Proteome of acetate-tolerized Pseudomonas putida isolate 5P grown on glucose (rows 1–237 of 1896)

Isolate 5P is an acetate- and isoprenol-tolerant clone derived, by mutagenic selection on acetate plus isoprenol, from a Pseudomonas putida KT2440 strain lacking its isoprenol degradation genes (PP_2675, PP_2676). Here it was cultured in M9 minimal medium with glucose as the only carbon source and harvested in exponential phase for label-free whole-cell proteomics.

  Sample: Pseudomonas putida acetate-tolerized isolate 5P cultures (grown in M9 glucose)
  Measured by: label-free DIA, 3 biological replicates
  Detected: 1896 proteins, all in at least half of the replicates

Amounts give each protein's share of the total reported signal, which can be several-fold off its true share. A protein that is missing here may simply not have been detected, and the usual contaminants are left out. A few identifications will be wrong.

Elongation factor Tu-B (tufB): 33000 ppm; Elongation factor G 1 (fusA): 16000 ppm; Chaperonin GroEL (groEL): 13000 ppm; DNA-directed RNA polymerase subunit beta' (rpoC): 11000 ppm; DNA-directed RNA polymerase subunit beta (rpoB): 10000 ppm; 30S ribosomal protein S1 (rpsA): 9600 ppm; ATP synthase subunit beta (atpD): 9000 ppm; ATP synthase subunit alpha (atpA): 8800 ppm; Pyruvate dehydrogenase E1 component (aceE): 8300 ppm; Chaperone protein DnaK (dnaK): 8100 ppm; Large ribosomal subunit protein uL2 (rplB): 7700 ppm; Isocitrate dehydrogenase, NADP-dependent, monomeric-type (PP_4012): 7600 ppm; Elongation factor Ts (tsf): 7200 ppm.
Large ribosomal subunit protein uL1 (rplA): 7100 ppm; Large ribosomal subunit protein uL3 (rplC): 7000 ppm; Large ribosomal subunit protein uL5 (rplE): 6900 ppm; Antioxidant, AhpC/Tsa family (PP_1084): 6100 ppm; Aconitate hydratase B (acnB): 6000 ppm; Succinate--CoA ligase [ADP-forming] subunit beta (sucC): 6000 ppm; Small ribosomal subunit protein uS4 (rpsD): 5800 ppm; Glutamate synthase, large subunit (gltB): 5700 ppm; Carbamoyl phosphate synthase large chain (carB): 5600 ppm; Small ribosomal subunit protein uS2 (rpsB): 5500 ppm; Small ribosomal subunit protein uS8 (rpsH): 5300 ppm; Chaperone protein HtpG (htpG): 5200 ppm; Polyribonucleotide nucleotidyltransferase (pnp): 5200 ppm.
Oxaloacetate decarboxylase, alpha subunit (oadA): 5200 ppm; Ketol-acid reductoisomerase (NADP(+)) (ilvC): 5100 ppm; Phosphoribosylformylglycinamidine synthase (purL): 5000 ppm; Small ribosomal subunit protein uS7 (rpsG): 4900 ppm; Large ribosomal subunit protein bL9 (rplI): 4800 ppm; Large ribosomal subunit protein uL10 (rplJ): 4700 ppm; Trigger factor (tig): 4600 ppm; Malic enzyme (maeB): 4600 ppm; 2-oxoglutarate dehydrogenase, E1 component (kgdA): 4600 ppm; Small ribosomal subunit protein uS10 (rpsJ): 4500 ppm; Small ribosomal subunit protein uS3 (rpsC): 4300 ppm; Dihydrolipoyl dehydrogenase (lpdG): 4300 ppm; Ribonuclease E (rne): 4100 ppm.
Large ribosomal subunit protein uL16 (rplP): 4000 ppm; Arginine deiminase (arcA): 4000 ppm; Glutamine synthetase (glnA): 4000 ppm; Large ribosomal subunit protein bL25 (rplY): 3900 ppm; Small ribosomal subunit protein uS9 (rpsI): 3800 ppm; Ribonucleoside-diphosphate reductase (nrdA): 3800 ppm; Succinyl-CoA ligase (sucD): 3700 ppm; Dihydrolipoyllysine-residue succinyltransferase component of 2-oxoglutarate dehydrogenase complex (kgdB): 3600 ppm; Small ribosomal subunit protein uS5 (rpsE): 3600 ppm; DNA-directed RNA polymerase subunit alpha (rpoA): 3600 ppm; Glyceraldehyde-3-phosphate dehydrogenase (gap-2): 3600 ppm; Outer membrane protein OprF (oprF): 3600 ppm; Large ribosomal subunit protein uL4 (rplD): 3500 ppm.
Translation initiation factor IF-2 (infB): 3500 ppm; Large ribosomal subunit protein uL11 (rplK): 3500 ppm; Phosphoenolpyruvate synthase (ppsA): 3400 ppm; Argininosuccinate synthase (argG): 3400 ppm; Acetyl-CoA carboxylase, biotin carboxylase (accC-2): 3400 ppm; Large ribosomal subunit protein bL19 (rplS): 3300 ppm; Acetyltransferase component of pyruvate dehydrogenase complex (aceF): 3300 ppm; Large ribosomal subunit protein bL21 (rplU): 3300 ppm; Large ribosomal subunit protein uL15 (rplO): 3300 ppm; Glyceraldehyde-3-phosphate dehydrogenase (gap-1): 3300 ppm; Small ribosomal subunit protein uS11 (rpsK): 3200 ppm; Outer membrane lipoprotein OprI (oprI): 3200 ppm; Small ribosomal subunit protein bS6 (rpsF): 3100 ppm.
Large ribosomal subunit protein uL13 (rplM): 3000 ppm; Aspartate--tRNA(Asp/Asn) ligase (aspS): 3000 ppm; Sugar ABC transporter, periplasmic sugar-binding protein (PP_1015): 3000 ppm; Glycosyl transferase, putative (PP_1786): 3000 ppm; 2-dehydro-3-deoxyphosphogluconate aldolase/4-hydroxy-2-oxoglutarate aldolase (eda): 2800 ppm; Serine hydroxymethyltransferase 2 (glyA2): 2800 ppm; Aromatic-amino-acid aminotransferase (tyrB-1): 2800 ppm; Valine--tRNA ligase (valS): 2800 ppm; S-adenosylmethionine synthase (metK): 2800 ppm; ATP-dependent RNA helicase RhlE (rhlE): 2700 ppm; Leucine--tRNA ligase (leuS): 2700 ppm; Pyruvate kinase (pykA): 2700 ppm; Peptidoglycan-associated lipoprotein (pal): 2700 ppm.
Large ribosomal subunit protein uL6 (rplF): 2700 ppm; Large ribosomal subunit protein uL14 (rplN): 2600 ppm; Chaperone protein ClpB (clpB): 2600 ppm; GTP-binding protein TypA/BipA (PP_5044): 2500 ppm; Citrate synthase (gltA): 2500 ppm; 6-phosphogluconolactonase (pgl): 2400 ppm; Transcription termination/antitermination protein NusA (nusA): 2400 ppm; Aspartate kinase (PP_4473): 2400 ppm; ATP-dependent RNA helicase DeaD (deaD): 2400 ppm; Sulfate adenylyltransferase subunit 1 (cysNC): 2400 ppm; Large ribosomal subunit protein uL24 (rplX): 2400 ppm; Flagellin (fliC): 2400 ppm; 6-phosphogluconate dehydratase (edd): 2300 ppm.
GMP synthase [glutamine-hydrolyzing] (guaA): 2300 ppm; Dihydroxy-acid dehydratase (ilvD): 2300 ppm; Small ribosomal subunit protein bS21 (rpsU): 2300 ppm; ATP synthase subunit b (atpF): 2300 ppm; Sulphite reductase hemoprotein, beta subunit (cysI): 2300 ppm; Lysine--tRNA ligase (lysS): 2300 ppm; Small ribosomal subunit protein uS19 (rpsS): 2300 ppm; D-3-phosphoglycerate dehydrogenase (serA): 2200 ppm; Tryptophan synthase beta chain (trpB): 2200 ppm; Agglutination protein (tolC): 2200 ppm; Conserved domain protein (PP_3784): 2200 ppm; Transcription termination factor Rho (rho): 2200 ppm; Adenylosuccinate lyase (purB): 2200 ppm.
Alanine--tRNA ligase (alaS): 2200 ppm; Large ribosomal subunit protein uL22 (rplV): 2100 ppm; Pyrroline-5-carboxylate reductase (proC-1): 2100 ppm; Succinate dehydrogenase flavoprotein subunit (sdhA): 2100 ppm; Large ribosomal subunit protein bL20 (rplT): 2000 ppm; Fumarate hydratase, class I (PP_0897): 2000 ppm; Isoleucine--tRNA ligase (ileS): 2000 ppm; Imelysin-like domain-containing protein (PP_0913): 2000 ppm; 2-isopropylmalate synthase (leuA): 1900 ppm; Enolase (eno): 1900 ppm; Small ribosomal subunit protein uS17 (rpsQ): 1900 ppm; Acetolactate synthase (ilvB): 1900 ppm; Bifunctional purine biosynthesis protein PurH (purH): 1900 ppm.
Large ribosomal subunit protein bL12 (rplL): 1900 ppm; Small ribosomal subunit protein bS16 (rpsP): 1900 ppm; Glucose-6-phosphate 1-dehydrogenase (zwf-1): 1900 ppm; DNA gyrase subunit A (gyrA): 1900 ppm; Ornithine carbamoyltransferase, catabolic (arcB): 1900 ppm; Electron transfer flavoprotein, beta subunit (PP_4202): 1800 ppm; 2-ketogluconate 6-phosphate reductase (kguD): 1800 ppm; NADH-quinone oxidoreductase subunit G (nuoG): 1800 ppm; Protein OrfX2/OrfX3/P47 domain-containing protein (PP_2006): 1800 ppm; ATP synthase gamma chain (atpG): 1800 ppm; 3-isopropylmalate dehydrogenase (leuB): 1800 ppm; Adenylosuccinate synthetase (purA): 1800 ppm; NAD-specific glutamate dehydrogenase (PP_2080): 1800 ppm.
Small ribosomal subunit protein uS13 (rpsM): 1800 ppm; Nucleoside diphosphate kinase (ndk): 1800 ppm; Saccharopine dehydrogenase (PP_2928): 1800 ppm; CTP synthase (pyrG): 1800 ppm; Large ribosomal subunit protein uL23 (rplW): 1800 ppm; Sugar ABC transporter, ATP-binding subunit (PP_1018): 1700 ppm; Small ribosomal subunit protein uS12 (rpsL): 1700 ppm; Phenylalanine--tRNA ligase beta subunit (pheT): 1700 ppm; Catalase-peroxidase (katG): 1700 ppm; Large ribosomal subunit protein bL27 (rpmA): 1700 ppm; Lon protease (lon-2): 1700 ppm; Glutamate synthase, small subunit (gltD): 1700 ppm; Protein translocase subunit SecA (secA): 1700 ppm.
Phosphomethylpyrimidine synthase (thiC): 1700 ppm; NADH-quinone oxidoreductase subunit C/D (nuoC): 1700 ppm; ABC transporter, ATP-binding protein (PP_0674): 1600 ppm; Ferredoxin--NADP reductase (fpr): 1600 ppm; Ribose-phosphate pyrophosphokinase (prs): 1600 ppm; Oxygen-independent Coproporphyrinogen III oxidase family protein (PP_3781): 1600 ppm; Electron transfer flavoprotein, alpha subunit (PP_4201): 1600 ppm; Glutarate-semialdehyde dehydrogenase (davD): 1600 ppm; GDP-mannose 4,6-dehydratase (gmd): 1600 ppm; Glycine--tRNA ligase beta subunit (glyS): 1600 ppm; Sarcosine oxidase, putative (PP_3775): 1600 ppm; Acetyl-CoA carboxylase, biotin carboxylase (accC-1): 1600 ppm; DNA gyrase subunit B (gyrB): 1600 ppm.
DNA-binding protein HU-beta (hupB): 1600 ppm; Fructose-1,6-bisphosphate aldolase (fda): 1600 ppm; Methionine--tRNA ligase (metG): 1600 ppm; Porin B (oprB-1): 1600 ppm; Large ribosomal subunit protein bL17 (rplQ): 1600 ppm; Alcohol dehydrogenase, zinc-containing (PP_3839): 1600 ppm; UDP-N-acetylglucosamine 1-carboxyvinyltransferase (murA): 1500 ppm; Elongation factor Tu-A (tufA): 1500 ppm; Co-chaperonin GroES (groES): 1500 ppm; Large ribosomal subunit protein bL28 (rpmB): 1500 ppm; ATP-dependent Clp protease ATP-binding subunit ClpX (clpX): 1500 ppm; Large ribosomal subunit protein uL18 (rplR): 1500 ppm; Proline--tRNA ligase (proS): 1500 ppm.
Cysteine desulfurase IscS (iscS): 1500 ppm; RNA polymerase sigma factor RpoD (rpoD): 1500 ppm; Protein kinase (PP_0397): 1500 ppm; Inosine-5'-monophosphate dehydrogenase (guaB): 1500 ppm; 3-isopropylmalate dehydratase large subunit (leuC): 1500 ppm; Cell division protein FtsZ (ftsZ): 1500 ppm; Adenylate kinase (adk): 1400 ppm; Putrescine ABC transporter, periplasmic putrescine-binding protein (potF-2): 1400 ppm; Decarboxylase family protein (PP_3662): 1400 ppm; Aldolase/synthase, putative (PP_1791): 1400 ppm; 5-aminovalerate aminotransferase DavT (davT): 1400 ppm; Threonine synthase (thrC): 1400 ppm; Transketolase (tktA): 1400 ppm.
ATP-dependent protease ATPase subunit HslU (hslU): 1400 ppm; Large ribosomal subunit protein uL29 (rpmC): 1400 ppm; Helicase HerA central domain-containing protein (PP_4448): 1400 ppm; Argininosuccinate lyase (argH): 1400 ppm; Alkyl hydroperoxide reductase, C subunit (ahpC): 1400 ppm; Branched-chain-amino-acid aminotransferase (ilvE): 1400 ppm; Elongation factor P (efp): 1400 ppm; ATP-dependent zinc metalloprotease FtsH (ftsH): 1400 ppm; Oligopeptidase A (prlC): 1400 ppm; Cell division protein ftsA (ftsA): 1300 ppm; Glucose-6-phosphate isomerase 2 (pgi2): 1300 ppm; Translation initiation factor IF-3 (infC): 1300 ppm; RNA polymerase-associated protein RapA (rapA): 1300 ppm.
Aminopeptidase N (pepN): 1300 ppm; Aldehyde dehydrogenase family protein (PP_0545): 1300 ppm; Histidinol dehydrogenase (hisD): 1300 ppm; Extragenic suppressor protein SuhB (suhB): 1300 ppm; Aromatic-amino-acid aminotransferase (tyrB-2): 1300 ppm; 3-oxoacyl-(Acyl-carrier-protein) synthase I (fabB): 1300 ppm; 6,7-dimethyl-8-ribityllumazine synthase (ribH): 1300 ppm; DNA helicase-related protein (PP_3691): 1300 ppm; Phosphoglycerate kinase (pgk): 1300 ppm; Small ribosomal subunit protein uS14 (rpsN): 1300 ppm; Porin D (oprD): 1200 ppm; Acyl carrier protein (acpP): 1200 ppm; Mannosyltransferase, putative (PP_1780): 1200 ppm.
2,3,4,5-tetrahydropyridine-2,6-dicarboxylate N-succinyltransferase (dapD): 1200 ppm; Syringomycin biosynthesis enzyme 2 (PP_3783): 1200 ppm; Probable cytosol aminopeptidase (pepA): 1200 ppm; Rod shape-determining protein MreB (mreB): 1200 ppm; Protein translocase subunit SecD (secD): 1200 ppm; Tail-specific protease prc (prc): 1200 ppm; Peptidyl-prolyl cis-trans isomerase (ppiB): 1200 ppm; Outer membrane protein OprE3 (oprQ): 1200 ppm; Threonine--tRNA ligase (thrS): 1200 ppm; Transcriptional regulator MvaT, P16 subunit (PP_1366): 1200 ppm; Porin E (oprE): 1200 ppm; Small ribosomal subunit protein bS20 (rpsT): 1200 ppm; Methyltransferase domain-containing protein (PP_3777): 1200 ppm.
Arginine--tRNA ligase (argS): 1100 ppm; 2,3-bisphosphoglycerate-independent phosphoglycerate mutase (gpmI): 1100 ppm; Amidophosphoribosyltransferase (purF): 1100 ppm; Succinate dehydrogenase, iron-sulfur protein (sdhB): 1100 ppm; Superoxide dismutase [Fe] (sodB): 1100 ppm; Carbamoyl phosphate synthase small chain (carA): 1100 ppm; Small ribosomal subunit protein bS18 (rpsR): 1100 ppm; Enoyl-[acyl-carrier-protein] reductase [NADH] (fabV): 1100 ppm; Probable malate:quinone oxidoreductase 1 (mqo1): 1100 ppm; Tol-Pal system protein TolB (tolB): 1100 ppm; Phosphoribosylformylglycinamidine cyclo-ligase (purM): 1100 ppm; Cytochrome o ubiquinol oxidase, subunit II (cyoA): 1100 ppm; Carbonic anhydrase (cynT): 1100 ppm.
Beta sliding clamp (dnaN): 1100 ppm; ATP-dependent protease, putative (PP_0680): 1100 ppm; DNA-binding protein HU, form N (hupN): 1000 ppm.

The list is led by elongation factors, GroEL, RNA polymerase and ATP synthase, with pyruvate dehydrogenase and TCA cycle enzymes representing central metabolism.